Gap junction alpha-1 protein (Gja1), Mus musculus [P23242] (entries 1 to 158 of 317)

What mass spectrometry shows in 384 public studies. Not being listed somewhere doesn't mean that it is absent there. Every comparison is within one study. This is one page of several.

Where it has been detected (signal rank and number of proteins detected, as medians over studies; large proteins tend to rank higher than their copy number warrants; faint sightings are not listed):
* nucleus pulposus; #230 of 4300 (1 study)
* suprachiasmatic nucleus; #180 of 1500 (1 study)
* heart infarct border zone; #340 of 2900 (1 study)
* circle of Willis; #430 of 4000 (1 study)
* hypothalamus; #490 of 5100 (8 studies, middle half 440 to 640)
* cerebral microvessels; #360 of 2300 (1 study)
* cultured microglia; #690 of 7000 (1 study)
* left ventricle; #580 of 4700 (6 studies, 360 to 1200)
* cerebellum; #510 of 3600 (11 studies, middle half 360 to 860)
* tenocytes; #690 of 6200 (1 study)
* thalamus; #660 of 5200 (2 studies, 410 to 910)
* spinal cord; #530 of 3300 (6 studies, 160 to 1900)
* ventral mesencephalon; #370 of 1500 (1 study)
* oocytes; #590 of 3600 (3 studies, 330 to 600)
* right ventricle; #690 of 4800 (4 studies, 500 to 980)
* heart; #610 of 3600 (33 studies, middle half 450 to 780)
* medial forebrain bundle; #400 of 1500 (1 study)
* quadriceps muscle; #670 of 4000 (1 study)
* microglia; #860 of 6300 (7 studies, 360 to 3400)
* hippocampus; #720 of 4200 (45 studies, middle half 550 to 1000)
* heart left ventricle; #570 of 2500 (8 studies, middle half 440 to 840)
* cortical astrocytes; #710 of 3900 (2 studies, 470 to 950)
* ovary; #960 of 6900 (2 studies, 910 to 1000)
* medial prefrontal cortex; #600 of 2400 (1 study)
* cardiomyocytes; #520 of 1800 (3 studies, 440 to 750)
* frontal cortex; #900 of 5400 (2 studies, 570 to 1200)
* dentate gyrus; #760 of 3800 (2 studies, 280 to 1200)
* ventral tegmental area; #720 of 3200 (1 study)
* brainstem; #960 of 5000 (2 studies, 200 to 1700)
* striatum; #1000 of 5200 (8 studies, middle half 780 to 1400)
* caudate putamen; #560 of 1500 (1 study)
* brain; #1000 of 5000 (43 studies, middle half 700 to 1400)
* paw skin; #1300 of 6900 (2 studies, 990 to 1600)
* spinal cord stem cell cultures; #1100 of 4900 (1 study)
* granulosa cells; #920 of 3200 (1 study)
* cerebral cortex; #1100 of 4800 (14 studies, middle half 690 to 1500)
* cortex; #980 of 3400 (4 studies, 630 to 1300)
* CGR8 cells; #1300 of 6000 (1 study)
* posterior presomitic mesoderm; #1500 of 7400 (1 study)
* olfactory bulb; #1100 of 3600 (3 studies, 530 to 1300)
* blastocyst; #1300 of 5100 (2 studies, 1000 to 1600)
* hippocampal graft (Homo sapiens with Mus musculus); #1600 of 7600 (1 study)
* nucleus accumbens; #780 of 1700 (2 studies, 490 to 1100)
* brain endothelial cells; #1300 of 4300 (5 studies, 260 to 2200)
* mixed forebrain culture; #1100 of 3300 (1 study)
* forebrain; #1400 of 4700 (2 studies, 1100 to 1600)
* hepatoma cells; #1900 of 8600 (1 study)
* astrocytes; #1700 of 6800 (2 studies, 540 to 2800)
* anterior presomitic mesoderm; #1800 of 7500 (1 study)
* prefrontal cortex; #1600 of 5600 (4 studies, 1000 to 2300)
* thoracic aorta; #1900 of 7900 (1 study)
* TtT/GF cells; #940 of 2000 (1 study)
* germinal vesicle oocytes; #1300 of 3800 (2 studies, 870 to 1800)
* motor cortex; #990 of 2100 (1 study)
* hippocampal slice culture; #930 of 1800 (1 study)
* left atrium; #1600 of 5300 (2 studies, 1300 to 1900)
* MII oocytes; #1600 of 5200 (3 studies, 140 to 2600)
* right atrium; #1700 of 5500 (2 studies, 1400 to 1900)
* ML-1 cells; #1900 of 7000 (1 study)
* NIH-3T3 cells; #2000 of 6800 (3 studies, 720 to 4300)
* hippocampal CA pyramidal cell layer; #1500 of 3800 (1 study)
* morula; #1600 of 4300 (2 studies, 1300 to 1800)
* corpus callosum; #1700 of 5100 (2 studies, 1100 to 2300)
* late 2-cell embryo; #1900 of 5200 (2 studies, 1400 to 2300)
* embryonic fibroblasts; #2100 of 6400 (17 studies, middle half 1400 to 2500)
* calvarial osteoblasts; #1900 of 4800 (1 study)
* somites; #2400 of 7500 (1 study)
* embryo; #2000 of 5400 (2 studies, 1600 to 2500)
* late 1-cell embryo; #2000 of 5200 (2 studies, 1600 to 2500)
* dentate gyrus granule cell layer; #1700 of 3700 (1 study)
* liver sinusoidal endothelial cells; #2300 of 6500 (1 study)
* head; #2200 of 5800 (1 study)
* brown adipose tissue; #2100 of 5300 (7 studies, 1300 to 3100)
* full-grown oocytes; #1700 of 3200 (2 studies, 530 to 2900)
* MPC3 cells; #1600 of 2500 (1 study)
* embryo head; #2700 of 7400 (1 study)
* hippocampal neurons; #2700 of 7300 (2 studies, 2200 to 3200)
* Purkinje cells; #1600 of 2600 (1 study)
* cerebrospinal fluid; #1500 of 2200 (1 study)
* muscle stem cells; #2700 of 6900 (1 study)
* E0771 cells; #2500 of 6000 (1 study)
* cortico-hippocampal neurons; #2000 of 3800 (1 study)
* LM3 cells; #2500 of 5800 (1 study)
* dorsal root ganglion; #3000 of 7900 (3 studies, 2600 to 4400)
* embryonic stem cells; #2500 of 5000 (9 studies, middle half 2000 to 2800)
* testis; #3100 of 7800 (4 studies, 840 to 4000)
* fibroblasts; #3100 of 7900 (1 study)
* back skin; #2100 of 3600 (1 study)
* oocytes and preimplantation embryos; #1800 of 2600 (1 study)
* tendon; #2200 of 3600 (1 study)
* Pfa1 cells; #2300 of 4100 (1 study)
* cortical GFP-negative cells; #2300 of 3900 (2 studies, 2000 to 2600)
* neural stem cells; #3000 of 6000 (2 studies, 1600 to 4300)
* MEF cells; #2800 of 5100 (1 study)
* primary myoblasts; #2500 of 4100 (1 study)
* cardiac outflow tract; #3100 of 6200 (1 study)
* retinal progenitor cells; #2800 of 4700 (1 study)
* pancreatic cancer cells; #3400 of 7100 (1 study)
* spinal cord macrophages; #3700 of 8400 (1 study)
* stomach; #3600 of 7700 (3 studies, 3300 to 4000)
* aorta; #2800 of 4600 (2 studies, 2400 to 3100)
* retina; #3600 of 7700 (1 study)
* adipose tissue; #3300 of 6500 (1 study)
* cortical neurons; #3500 of 6900 (1 study)
* small cell lung cancer cells; #3300 of 5700 (1 study)
* lung; #3900 of 7900 (7 studies, 2600 to 5000)
* pericytes; #3100 of 5000 (1 study)
* gastruloids; #3300 of 5000 (1 study)
* C2C12 cells; #3700 of 6100 (2 studies, 2300 to 5000)
* colon; #4500 of 7500 (1 study)
* spleen; #4600 of 7600 (2 studies, 4400 to 4800)
* jejunum; #4600 of 7600 (2 studies, 3000 to 6200)
* forearm bone; #4300 of 6400 (1 study)
* lymph node T cells; #4700 of 7000 (1 study)
* subcutaneous adipose tissue; #5700 of 8700 (1 study)
* visceral adipose tissue; #5900 of 8700 (1 study)

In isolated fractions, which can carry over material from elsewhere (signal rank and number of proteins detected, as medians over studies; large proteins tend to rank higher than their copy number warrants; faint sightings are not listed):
* 4T1 cells, microvesicles; #53 of 460 (1 study)
* spinal cord, insoluble fraction; #180 of 3800 (1 study)
* B16-F1R2 cells, extracellular vesicles; #120 of 1500 (1 study)
* heart, integral membranes; #120 of 1100 (1 study)
* cultured cancer cell lines, extracellular vesicles; #150 of 1400 (1 study)
* cerebellum, synaptic membranes; #230 of 3000 (1 study)
* 4T1 cells, extracellular vesicles; #140 of 1100 (1 study)
* brain, membranes; #280 of 3900 (3 studies, 210 to 310)
* hippocampus, synaptic membranes; #260 of 2900 (1 study)
* dermal microvascular endothelial cells, extracellular vesicles; #290 of 3300 (1 study)
* B16-F1 cells, extracellular vesicles; #210 of 1500 (1 study)
* brain and spinal cord, myelin; #370 of 4400 (1 study)
* B16-F10 cells, extracellular vesicles; #220 of 1400 (2 studies, 150 to 300)
* hippocampus, P2 membrane fraction; #330 of 2900 (1 study)
* heart, mitochondria; #260 of 1700 (3 studies, 200 to 500)
* striatum, synaptic membranes; #330 of 2700 (2 studies, 180 to 480)
* synaptosomes; #310 of 2300 (2 studies, 260 to 360)
* TKE2 cells, extracellular vesicles; #240 of 1200 (1 study)
* brain, synaptosomes; #310 of 1800 (1 study)
* heart, membranes; #460 of 3800 (2 studies, 240 to 690)
* forebrain, integral membranes; #330 of 1900 (1 study)
* brain, synaptoneurosomes; #490 of 4300 (1 study)
* dental epithelium, nucleus; #340 of 2000 (1 study)
* hippocampus, synaptosomes; #510 of 3900 (6 studies, 310 to 890)
* cerebral cortex, synaptic fraction; #340 of 1700 (1 study)
* striatum synaptosomes, synaptosomes; #430 of 2500 (1 study)
* brain, myelin; #350 of 1600 (1 study)
* brain, extracellular vesicles; #480 of 2900 (2 studies, 440 to 520)
* heart, decellularized extracellular matrix; #470 of 2600 (1 study)
* tail tendon, high salt/SDS extract; #330 of 1100 (1 study)
* prefrontal cortex, synaptic membranes; #550 of 3100 (1 study)
* cerebral cortex, synaptic membranes; #340 of 1100 (1 study)
* heart left ventricle, soluble fraction; #640 of 3800 (1 study)
* brain microvessels, microvascular fragments; #1000 of 9100 (1 study)
* brain, synaptic vesicles; #600 of 3100 (1 study)
* brain, mitochondria; #560 of 2700 (2 studies, 360 to 760)
* E0771 LM2 cells, plasma membrane; #630 of 3300 (1 study)
* striatum, synaptosomes; #980 of 7800 (1 study)
* inferior colliculus, synaptosome-enriched P2 fraction; #800 of 4700 (1 study)
* cerebral cortex, synaptosomes; #960 of 6400 (2 studies, 820 to 1100)
* cerebral cortex, synaptoneurosomes; #900 of 5500 (2 studies, 590 to 1200)
* hippocampus, FACS-sorted mossy fiber synaptosomes; #620 of 2400 (1 study)